GLYMA_11G149900 (Ataxin-2 C-terminal domain-containing protein) in Glycine max [I1LL87]

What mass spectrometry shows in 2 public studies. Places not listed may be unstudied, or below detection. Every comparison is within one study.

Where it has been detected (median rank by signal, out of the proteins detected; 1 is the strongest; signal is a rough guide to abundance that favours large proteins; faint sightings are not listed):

radicle	#1700 of 3100 (1 study)

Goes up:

50 mM CaCl2 vs water, in radicles of germinating soybean seeds: 2.3× (n=3)
flooding (2 days) vs non-flooded, in wild type, in roots including hypocotyl of 4-day-old soybean seedlings, cultivar Enrei: quantified only in WT flooded (n=3)
flooding (2 days) vs non-flooded, in mutant line, in roots including hypocotyl of 4-day-old soybean seedlings, flooding-tolerant mutant line: 7× (n=3)